Danio rerio Ubiquitin-fold modifier 1 (ufm1)

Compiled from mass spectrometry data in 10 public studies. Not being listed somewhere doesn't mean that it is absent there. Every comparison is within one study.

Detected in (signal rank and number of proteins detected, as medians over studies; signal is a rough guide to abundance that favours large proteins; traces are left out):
* endothelial cells	no. 240 of 2000 (1 study)
* liver	no. 770 of 5200 (1 study)
* brain	no. 310 of 800 (1 study)
* larval trunk	no. 1200 of 5700 (1 study)
* PAC2 cells	no. 1400 of 6400 (1 study)
* eye	no. 950 of 2700 (1 study)
* larva	no. 1700 of 6000 (1 study)
* atrium	no. 1600 of 5300 (1 study)
* ventricle	no. 1800 of 5000 (1 study)
* embryo	no. 3000 of 5700 (2 studies, 2300 to 3800)